**Pyrin (MEFV), Homo sapiens**

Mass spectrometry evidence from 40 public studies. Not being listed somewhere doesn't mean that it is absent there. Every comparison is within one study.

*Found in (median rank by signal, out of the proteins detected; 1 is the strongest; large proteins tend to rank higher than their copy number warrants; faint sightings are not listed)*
- sputum: #350 of 2600 (1 study)
- blood neutrophils: #1300 of 4000 (6 studies, 780 to 1900)
- monocytes: #1200 of 3000 (3 studies, 960 to 1500)
- intermediate monocytes: #1600 of 4100 (1 study)
- pelvis bone marrow: #1900 of 5500 (1 study)
- neutrophils: #1500 of 3100 (4 studies, 1100 to 2000)
- peripheral blood mononuclear cells: #2900 of 6300 (3 studies, 2200 to 3200)
- vertebra bone marrow: #2800 of 5400 (1 study)
- OCI-AML3 cells: #2900 of 6000 (1 study)
- low-density neutrophils: #2200 of 3200 (1 study)
- THP-1 cells: #3400 of 5900 (7 studies, 1500 to 4000)
- monocyte-derived macrophages: #3400 of 5800 (1 study)
- OCI-AML2 cells: #3500 of 6100 (1 study)
- AML cells: #3900 of 6600 (1 study)
- iPSC-derived microglia: #4000 of 6500 (1 study)
- CD34+ hematopoietic stem/progenitor cells: #4100 of 7000 (1 study)
- head and neck squamous cell carcinoma tumor: #5600 of 9200 (1 study)

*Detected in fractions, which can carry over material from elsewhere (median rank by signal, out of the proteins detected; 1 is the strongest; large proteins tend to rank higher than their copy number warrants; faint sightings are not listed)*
- T47D cells, mitochondria: #160 of 2100 (1 study)
- MDA-MB-231 cells, mitochondria: #260 of 2100 (1 study)
- MCF-12F cells, mitochondria: #340 of 2100 (1 study)

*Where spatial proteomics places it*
- nucleus: THP-1 cells

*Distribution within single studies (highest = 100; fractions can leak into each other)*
- OCI-AML3 cells 100, OCI-AML2 cells 63, THP-1 cells 25, Mono-Mac-6 cells 21, down to MM6 cells 14
- T47D cells mitochondria 100, MDA-MB-231 cells mitochondria 59, MCF-12F cells mitochondria 48

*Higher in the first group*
- TGS1 knockdown vs control shRNA — human acute myeloid leukaemia cells — 2.4× (n=3)
- LPS (24 h) vs unstimulated — human iPSC-derived macrophages (KOLF2 line) differentiated in culture — 1.7× (n=3)
- M1 polarization (LPS + IFN-gamma) vs M2 polarization (IL-4 + IL-13) — in vitro polarized macrophages derived from blood monocytes of healthy donors — 36× (n=3)
- IFN-γ (24 h) vs no IFN-γ, both with negative control siRNA — human NCI-H1944 lung adenocarcinoma cells — 1.6× (n=3)
- IFN-γ (24 h) vs no IFN-γ, both with PTP4A1 siRNA — human NCI-H1944 lung adenocarcinoma cells — 1.5× (n=3)
- 40 nM bis-HTE-dd-cGAMP for 18 h vs untreated — human THP-1 monocytic cells — 1.5× (n=4)
- heat-inactivated MVA (12 h) vs mock-infected (12 h) — PMA-differentiated human THP-1 macrophages — 1.9× (n=2)
- LPS + IFNγ (48 h) vs PBS control — PMA-differentiated human THP-1 macrophages — 3.2× (n=4)

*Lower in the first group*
- ARDS vs healthy control — sorted CD14++CD16- classical blood monocytes of adults — 2.4× (n=4)
- M1 macrophages vs monocytes — monocyte-derived myeloid cells from healthy human blood donors vs monocytes from healthy human blood donors — 9.7× (n=3)
- Semliki Forest virus infection vs mock — human THP-1 cells — 2× (n=4)

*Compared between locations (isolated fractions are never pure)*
- low-density vs normal-density neutrophils, both from G-CSF-treated donors — Homo sapiens — 4.7× lower (n=6)
- monocytes vs CD8+ T cells — Homo sapiens — quantified only in Monocytes (n=4)